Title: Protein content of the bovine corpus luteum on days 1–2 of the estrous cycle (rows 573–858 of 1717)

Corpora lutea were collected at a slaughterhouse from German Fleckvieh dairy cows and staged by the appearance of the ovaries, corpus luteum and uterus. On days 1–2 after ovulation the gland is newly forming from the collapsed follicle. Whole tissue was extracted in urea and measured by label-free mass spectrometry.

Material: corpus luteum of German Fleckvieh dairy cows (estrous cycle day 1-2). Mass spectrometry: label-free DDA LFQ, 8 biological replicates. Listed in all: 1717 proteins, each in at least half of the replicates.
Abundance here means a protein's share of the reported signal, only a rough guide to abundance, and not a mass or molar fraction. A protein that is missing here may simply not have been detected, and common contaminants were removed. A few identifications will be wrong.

LMAN1 (Lectin, mannose binding 1): 120 ppm; TMEM176B (TMEM176B protein): 120 ppm; BCAP31 (B-cell receptor-associated protein): 120 ppm; PLOD3 (procollagen-lysine 5-dioxygenase): 120 ppm; RPL27 (Large ribosomal subunit protein eL27): 120 ppm; PTMA (Prothymosin alpha): 120 ppm; MYLK (Myosin light chain kinase, smooth muscle): 120 ppm; DCN (Decorin): 120 ppm; WARS1 (Tryptophan--tRNA ligase, cytoplasmic): 120 ppm; NSDHL (Sterol-4-alpha-carboxylate 3-dehydrogenase, decarboxylating): 120 ppm; AP2A2 (AP-2 complex subunit alpha-2): 120 ppm; COL6A1 (Collagen type VI alpha 1 chain): 120 ppm; GMPS (GMP synthase (glutamine-hydrolyzing)): 120 ppm; HSPH1 (Heat shock protein 105 kDa): 120 ppm; PPA1 (Inorganic pyrophosphatase): 120 ppm; ILF2 (Interleukin enhancer binding factor 2): 120 ppm; IDH2 (Isocitrate dehydrogenase [NADP], mitochondrial): 120 ppm; TCEB2 (Elongin B): 120 ppm; USO1 (General vesicular transport factor p115): 120 ppm; SSR4 (Translocon-associated protein subunit delta): 120 ppm; ITGA5 (Integrin alpha-5): 120 ppm; ACAA1 (Acetyl-CoA acyltransferase 1): 120 ppm.
TFRC (Transferrin receptor protein 1): 120 ppm; RAB18 (Ras-related protein Rab-18): 120 ppm; CMPK1 (UMP-CMP kinase): 120 ppm; CAPRIN1 (Caprin-1): 120 ppm; SEC23A (Protein transport protein Sec23A): 120 ppm; KARS1 (Lysine--tRNA ligase): 120 ppm; EPM2AIP1 (EPM2A interacting protein 1): 120 ppm; RAP1B (Ras-related protein Rap-1b): 120 ppm; PYCR3 (Pyrroline-5-carboxylate reductase 3): 120 ppm; CYB5A (Cytochrome b5): 120 ppm; DYNLRB1 (Dynein light chain roadblock-type 1): 120 ppm; EIF2S3 (Eukaryotic translation initiation factor 2 subunit 3): 120 ppm; CRIP2 (Cysteine-rich protein 2): 120 ppm; EIF2S1 (Eukaryotic translation initiation factor 2 subunit 1): 120 ppm; ANXA11 (Annexin A11): 120 ppm; PSMC4 (26S proteasome regulatory subunit 6B): 120 ppm; MYH11 (Myosin-11): 110 ppm; OTUB1 (Ubiquitin thioesterase): 110 ppm; CATHL1 (Cathelicidin-1): 110 ppm; STMN1 (Stathmin): 110 ppm; EIF4H (Eukaryotic translation initiation factor 4H): 110 ppm; DPT (Dermatopontin): 110 ppm.
PAFAH1B2P68402 (Platelet-activating factor acetylhydrolase IB subunit alpha2): 110 ppm; SKP1 (S-phase kinase-associated protein 1): 110 ppm; SEPTIN7 (Septin-7): 110 ppm; DBN1 (Drebrin 1): 110 ppm; PEA15 (Astrocytic phosphoprotein PEA-15): 110 ppm; ATP5PF (ATP synthase peripheral stalk subunit F6, mitochondrial): 110 ppm; CACYBP (Calcyclin-binding protein): 110 ppm; ACTR1A (Alpha-centractin): 110 ppm; HNRNPA0 (Heteroous nuclear ribonucleoprotein A0): 110 ppm; LOC506828 (Pregnancy zone protein): 110 ppm; EIF4G1 (Eukaryotic translation initiation factor 4 gamma 1): 110 ppm; CAPZA2 (F-actin-capping protein subunit alpha-2): 110 ppm; EHD1 (EH domain-containing protein 1): 110 ppm; PSMC3 (Proteasome 26S subunit, ATPase 3): 110 ppm; ITGB5 (Integrin beta): 110 ppm; RPS2 (Small ribosomal subunit protein uS5): 110 ppm; FKBP2 (Peptidyl-prolyl cis-trans isomerase FKBP2): 110 ppm; ARPC3 (Actin-related protein 2/3 complex subunit 3): 110 ppm; TNPO1 (Transportin-1): 110 ppm; CD81 (CD81 antigen): 110 ppm; NUCB2 (Nucleobindin 2): 110 ppm; KTN1 (Kinectin 1): 110 ppm.
LASP1 (LIM and SH3 domain protein 1): 110 ppm; MAPK1 (Mitogen-activated protein kinase 1): 110 ppm; PTGR1 (Prostaglandin reductase 1): 110 ppm; CNN1 (Calponin-1): 110 ppm; ATP2A2 (Calcium-transporting ATPase): 110 ppm; EIF4A2 (Eukaryotic initiation factor 4A-II): 110 ppm; RPS10 (Small ribosomal subunit protein eS10): 110 ppm; ELOC (Elongin-C): 110 ppm; ETHE1 (Persulfide dioxygenase ETHE1, mitochondrial): 110 ppm; RAB5C (Ras-related protein Rab-5C): 110 ppm; CORO1C (Coronin): 110 ppm; SNRPD2 (Small nuclear ribonucleoprotein Sm D2): 110 ppm; TMPO (Thymopoietin): 110 ppm; ALDH3A2 (Aldehyde dehydrogenase): 110 ppm; BSG (Basigin): 110 ppm; PSMD13 (26S proteasome non-ATPase regulatory subunit 13): 110 ppm; RTCB (RNA-splicing ligase RtcB homolog): 110 ppm; SEC22B (SEC22 homolog B, vesicle trafficking protein): 100 ppm; HEXB (Beta-hexosaminidase): 100 ppm; EFHD2 (EF-hand domain-containing protein D2): 100 ppm; CTNNA1 (Catenin alpha-1): 100 ppm; FH (Fumarate hydratase, mitochondrial): 100 ppm.
HNRNPDL (Heteroous nuclear ribonucleoprotein D like): 100 ppm; EMD (EMD protein): 100 ppm; HEBP1 (Heme-binding protein 1): 100 ppm; CAPN1 (Calpain-1 catalytic subunit): 100 ppm; HMGB2 (High mobility group protein B2): 100 ppm; SH3GL1 (Endophilin-A2): 100 ppm; GLOD4 (GLOD4 protein): 100 ppm; PSMB1 (Proteasome subunit beta type-1): 100 ppm; IDI1 (isopentenyl-diphosphate Delta-isomerase): 100 ppm; NID1 (NID1 protein): 100 ppm; CBX3 (CBX3 protein): 100 ppm; VCAN (Versican core protein): 100 ppm; GLRX (Glutaredoxin-1): 100 ppm; FMOD (Fibromodulin): 100 ppm; NDUFV2 (NADH dehydrogenase [ubiquinone] flavoprotein 2, mitochondrial): 100 ppm; RPL11 (Large ribosomal subunit protein uL5): 100 ppm; HNRNPUL2 (Heteroous nuclear ribonucleoprotein U like 2): 100 ppm; GPX4 (Phospholipid hydroperoxide glutathione peroxidase): 100 ppm; APEX1 (DNA repair nuclease/redox regulator APEX1): 100 ppm; CTTN (Cortactin): 100 ppm; DDAH2 (Putative hydrolase DDAH2): 100 ppm; GARS1 (Glycine--tRNA ligase): 100 ppm.
TOMM70 (Translocase of outer mitochondrial membrane 70): 100 ppm; PSME2 (Proteasome activator complex subunit 2): 99 ppm; PHGDH (D-3-phosphoglycerate dehydrogenase): 99 ppm; EFTUD2 (116 kDa U5 small nuclear ribonucleoprotein component): 99 ppm; DDX17 (RNA helicase): 99 ppm; PSMA2 (Proteasome subunit alpha type-2): 99 ppm; RPL10A (Large ribosomal subunit protein uL1): 98 ppm; FKBP9 (Peptidyl-prolyl cis-trans isomerase FKBP9): 98 ppm; CGN1 (Conglutinin): 98 ppm; EIF3L (Eukaryotic translation initiation factor 3 subunit L): 98 ppm; QPRT (Nicotinate-nucleotide pyrophosphorylase [carboxylating]): 98 ppm; RPS14 (Ribosomal protein S14): 98 ppm; STAT3 (Signal transducer and activator of transcription 3): 98 ppm; PDLIM5 (PDZ and LIM domain 5): 97 ppm; SAFB (SAFB protein): 97 ppm; DHCR7 (7-dehydrocholesterol reductase): 97 ppm; ANP32B (Acidic leucine-rich nuclear phosphoprotein 32 family member B): 97 ppm; CNPY2 (Canopy 2 homolog (Zebrafish)): 97 ppm; HSD17B4 (Hydroxysteroid (17-beta) dehydrogenase 4): 97 ppm; ATP5ME (ATP synthase F(0) complex subunit e, mitochondrial): 97 ppm; AARS1 (Alanine--tRNA ligase): 97 ppm; SCP2 (Sterol carrier protein 2): 97 ppm.
TNFAIP6 (TNF alpha induced protein 6): 97 ppm; LOC515570 (Prealbumin-like fold domain-containing protein): 97 ppm; PAICS (Phosphoribosylaminoimidazole carboxylase, phosphoribosylaminoimidazole succinocarboxamide synthetase): 96 ppm; PSMB2 (Proteasome subunit beta type-2): 96 ppm; CFL2 (Cofilin-2): 96 ppm; SUMO2 (Small ubiquitin-related modifier 2): 96 ppm; TMEM176A (Transmembrane protein 176A): 96 ppm; ILF3 (Interleukin enhancer binding factor 3): 95 ppm; P4HA1 (Prolyl 4-hydroxylase subunit alpha-1): 95 ppm; TWF2 (TWF2 protein): 95 ppm; PSMB4 (Proteasome subunit beta type-4): 95 ppm; ABHD12 (Lysophosphatidylserine lipase ABHD12): 94 ppm; CAPNS1 (Calpain small subunit 1): 94 ppm; AOX1 (Aldehyde oxidase 1): 94 ppm; CCAR2 (Cell cycle and apoptosis regulator 2): 94 ppm; SNRPD3 (Small nuclear ribonucleoprotein Sm D3): 94 ppm; SEPTIN11 (Septin-11): 94 ppm; ATP6V1B2 (V-type proton ATPase subunit B, brain isoform): 94 ppm; NDRG1 (Protein NDRG1): 93 ppm; SLC4A1 (Anion exchange protein): 93 ppm; SERPINF1 (Pigment epithelium-derived factor): 93 ppm; APMAP (Adipocyte plasma membrane-associated protein): 92 ppm.
TBCA (Tubulin-specific chaperone A): 92 ppm; PHPT1 (14 kDa phosphohistidine phosphatase): 92 ppm; TARS1 (Threonine--tRNA ligase 1, cytoplasmic): 92 ppm; PSMD6 (26S proteasome non-ATPase regulatory subunit 6): 91 ppm; BTF3 (Transcription factor BTF3): 91 ppm; SERPINA1 (Alpha-1-antiproteinase): 91 ppm; ETFA (Electron transfer flavoprotein subunit alpha, mitochondrial): 91 ppm; KNG2 (Kininogen-2): 91 ppm; ATP5PB (ATP synthase peripheral stalk subunit b, mitochondrial): 90 ppm; EPB41L2 (Erythrocyte membrane protein band 4.1 like 2): 90 ppm; RDH11 (NADP-retinol dehydrogenase): 90 ppm; XPO1 (Exportin 1): 90 ppm; HINT2 (Adenosine 5'-monophosphoramidase HINT2): 89 ppm; MAP2K1 (Dual specificity mitogen-activated protein kinase kinase 1): 89 ppm; MAPRE1 (Microtubule-associated protein RP/EB family member 1): 89 ppm; PSMD3 (26S proteasome non-ATPase regulatory subunit 3): 89 ppm; ARPC4 (Actin-related protein 2/3 complex subunit 4): 89 ppm; DLAT (Dihydrolipoyllysine-residue acetyltransferase component of pyruvate dehydrogenase complex): 89 ppm; VPS28 (Vacuolar protein sorting-associated protein 28 homolog): 89 ppm; SRSF6 (Serine/arginine-rich splicing factor 6): 88 ppm; TTLL12 (Tubulin tyrosine ligase like 12): 88 ppm; UQCRB (Cytochrome b-c1 complex subunit 7): 88 ppm.
SSR1 (Translocon-associated protein subunit alpha): 88 ppm; HNRNPF (Heterogeneous nuclear ribonucleoprotein F): 88 ppm; SNRPB/SNRPN (Small nuclear ribonucleoprotein-associated protein B'): 88 ppm; RPS4 (Small ribosomal subunit protein eS4): 87 ppm; QARS1 (Glutamine--tRNA ligase): 87 ppm; HSPB6 (Heat shock protein beta-6): 87 ppm; TMED2 (RNP24): 87 ppm; ZNF259 (Zinc finger protein ZPR1): 86 ppm; CYB5B (Cytochrome b5 type B): 86 ppm; REXO2 (Oligoribonuclease, mitochondrial): 86 ppm; UBQLN1 (Ubiquilin 1): 86 ppm; PPID (Peptidyl-prolyl cis-trans isomerase D): 86 ppm; NUMA1 (Nuclear mitotic apparatus protein 1): 86 ppm; CA2 (Carbonic anhydrase 2): 86 ppm; TXNDC12 (Thioredoxin domain-containing protein 12): 85 ppm; CD9 (CD9 antigen): 85 ppm; PSMC5 (26S proteasome regulatory subunit 8): 85 ppm; COL1A2 (Collagen alpha-2(I) chain): 85 ppm; PGRMC2 (Progesterone receptor membrane component 2): 85 ppm; PSMA3 (Proteasome subunit alpha type-3): 85 ppm; P13753 (BOLA class I histocompatibility antigen, alpha chain BL3-7): 85 ppm; COL12A1 (Collagen type XII alpha 1 chain): 85 ppm.
SUCLG1 (Succinate--CoA ligase [ADP/GDP-forming] subunit alpha, mitochondrial): 84 ppm; SUCLG2 (Succinate--CoA ligase [GDP-forming] subunit beta, mitochondrial): 84 ppm; RUVBL2 (RuvB-like 2): 84 ppm; ATP1B1 (Sodium/potassium-transporting ATPase subunit beta): 83 ppm; CNN3 (Calponin-3): 83 ppm; RPS20 (Small ribosomal subunit protein uS10): 83 ppm; CRP (Pentraxin family member): 83 ppm; ERGIC1 (Endoplasmic reticulum-Golgi intermediate compartment protein): 82 ppm; CSNK2A1 (Casein kinase II subunit alpha): 82 ppm; APCS (Serum amyloid P-component): 82 ppm; PREP (Prolyl endopeptidase): 82 ppm; VPS35 (Vacuolar protein sorting-associated protein 35): 82 ppm; ERLIN2 (Erlin-2): 82 ppm; DARS1 (Aspartate--tRNA ligase, cytoplasmic): 81 ppm; PSMD5 (26S proteasome non-ATPase regulatory subunit 5): 81 ppm; DYNLL1 (Dynein light chain 1, cytoplasmic): 81 ppm; PSAT1 (Phosphoserine aminotransferase): 81 ppm; EHD2 (EH-domain containing 2): 80 ppm; BLVRA (Biliverdin reductase A): 80 ppm; FHL1 (Four and a half LIM domains 1): 80 ppm; TGFBI (Transforming growth factor-beta-induced protein ig-h3): 80 ppm; PLD3 (5'-3' exonuclease PLD3): 80 ppm.
CHCHD3 (MICOS complex subunit MIC19): 80 ppm; EIF3F (Eukaryotic translation initiation factor 3 subunit F): 80 ppm; SELENOM (Selenoprotein M): 79 ppm; GSPT1 (Eukaryotic peptide chain release factor GTP-binding subunit): 79 ppm; SDHB (Succinate dehydrogenase [ubiquinone] iron-sulfur subunit, mitochondrial): 79 ppm; CPNE3 (CPNE3 protein): 79 ppm; HNRNPR (HNRNPR protein): 79 ppm; ACSS2 (Propionate--CoA ligase): 79 ppm; EIF3E (Eukaryotic translation initiation factor 3 subunit E): 79 ppm; UMPS (Uridine 5'-monophosphate synthase): 79 ppm; ADSL (Adenylosuccinate lyase): 78 ppm; ETFB (Electron transfer flavoprotein subunit beta): 78 ppm; VDAC3 (Non-selective voltage-gated ion channel VDAC3): 78 ppm; FKBP7 (peptidylprolyl isomerase): 77 ppm; SEPTIN9 (Septin 9): 77 ppm; PLS3 (Plastin-3): 77 ppm; SGTA (Small glutamine-rich tetratricopeptide repeat-containing protein alpha): 77 ppm; PDIA5 (Protein disulfide-isomerase A5): 77 ppm; TRAP1 (Heat shock protein 75 kDa, mitochondrial): 76 ppm; UFM1 (Ubiquitin-fold modifier 1): 76 ppm; NAP1L4 (Nucleosome assembly protein 1-like 4): 76 ppm; NUDC (Nuclear migration protein nudC): 76 ppm.
EIF3J (Eukaryotic translation initiation factor 3 subunit J): 76 ppm; ACO1 (Cytoplasmic aconitate hydratase): 75 ppm; B2M (Beta-2-microglobulin): 75 ppm; FBLN2 (Fibulin 2): 75 ppm; PTK7 (Protein tyrosine kinase 7 (inactive)): 75 ppm; NDUFS6 (NADH dehydrogenase [ubiquinone] iron-sulfur protein 6, mitochondrial): 75 ppm; SOD3 (Superoxide dismutase): 75 ppm; NSFL1C (NSFL1 cofactor p47): 75 ppm; TPMT (Thiopurine S-methyltransferase): 74 ppm; RPS8 (Small ribosomal subunit protein eS8): 74 ppm; RPL3 (Large ribosomal subunit protein uL3): 74 ppm; PDCD5 (Programmed cell death protein 5): 74 ppm; SF3A3 (Splicing factor 3a subunit 3): 74 ppm; PDAP1 (PDGFA associated protein 1): 74 ppm; FAHD2A/FAHD2B (Oxaloacetate tautomerase FAHD2A, mitochondrial): 73 ppm; ESYT1 (Extended synaptotagmin 1): 73 ppm; ATL3 (ATL3 protein): 72 ppm; MIA3 (Transport and Golgi organization protein 1 homolog): 72 ppm; TWF1 (Twinfilin-1): 72 ppm; EIF6 (Eukaryotic translation initiation factor 6): 71 ppm; NHERF1 (Na(+)/H(+) exchange regulatory cofactor NHE-RF1): 71 ppm; MRC2 (Mannose receptor C type 2): 71 ppm.
PSMB6 (Proteasome subunit beta type-6): 71 ppm; CNPY4 (Protein canopy homolog 4): 71 ppm; PRKAR2B (cAMP-dependent protein kinase type II-beta regulatory subunit): 71 ppm; PFDN2 (Prefoldin subunit 2): 70 ppm; ARL8B (ADP-ribosylation factor-like protein 8B): 70 ppm; COPZ1 (Coatomer subunit zeta-1): 70 ppm; PGLYRP1 (Peptidoglycan recognition protein 1): 70 ppm; NDUFV1 (NADH dehydrogenase [ubiquinone] flavoprotein 1, mitochondrial): 70 ppm; CSRP2 (Cysteine and glycine-rich protein 2): 70 ppm; SERPINF2 (Alpha-2-antiplasmin): 70 ppm; ZYX (Zyxin): 70 ppm; COBLL1 (Cordon-bleu WH2 repeat protein like 1): 70 ppm; ES1 (Es1 protein): 69 ppm; GET3 (ATPase GET3): 69 ppm; MLEC (MLEC protein): 69 ppm; PSPC1 (Paraspeckle component 1): 69 ppm; ARPC1A (Actin-related protein 2/3 complex subunit 1A): 69 ppm; SAR1A (Small COPII coat GTPase SAR1A): 69 ppm; EPHX1 (Epoxide hydrolase): 68 ppm; CZIB (CXXC motif containing zinc binding protein): 68 ppm; ADD1 (Adducin 1): 68 ppm; LDLR (Low-density lipoprotein receptor): 68 ppm.